# Homo sapiens Zinc finger protein 32 (ZNF32)

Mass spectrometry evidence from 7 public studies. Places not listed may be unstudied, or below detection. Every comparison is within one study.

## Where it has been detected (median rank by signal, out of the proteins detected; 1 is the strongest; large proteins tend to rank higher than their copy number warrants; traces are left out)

  D283 Med cells: #5300 of 9600 (1 study)

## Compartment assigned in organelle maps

  nucleus: NCI-H1975 cells

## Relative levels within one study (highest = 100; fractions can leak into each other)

  COG-LL-394h cells 100, COG-LL-317 cells 97, DND-41 cells 96, Jurkat cells 88, down to TANOUE cells 25

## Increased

  chronic heat stress 39 °C for 1 day vs 37 °C, wild type, in human HEK293T cells: 1.8× (n=3)
  chronic heat stress 39 °C for 4 days vs 37 °C, wild type, in human HEK293T cells: 2× (n=3)
  chronic heat stress 39 °C for 1 day vs 37 °C, Hsp90α knockout, in human HEK293T cells: 2× (n=3)
  day 3 of neuronal differentiation vs undifferentiated iPSCs, in human KOLF2.1J iPSCs differentiated into neurons in culture: 7.4× (n=5)
  day 7 of neuronal differentiation vs undifferentiated iPSCs, in human KOLF2.1J iPSCs differentiated into neurons in culture: 3.3× (n=5)
  day 10 of neuronal differentiation vs undifferentiated iPSCs, in human KOLF2.1J iPSCs differentiated into neurons in culture: 4.5× (n=5)
  day 14 of neuronal differentiation vs undifferentiated iPSCs, in human KOLF2.1J iPSCs differentiated into neurons in culture: 4.1× (n=5); this study has 2 more such comparisons
  large cell neuroendocrine carcinoma vs adenocarcinoma, in early-stage non-small cell lung cancer tumours: 1.4× (n=10)

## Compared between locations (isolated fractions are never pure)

  nucleus vs cytosol, resting cells, in Homo sapiens CD4+ T cells: 12× higher (n=3)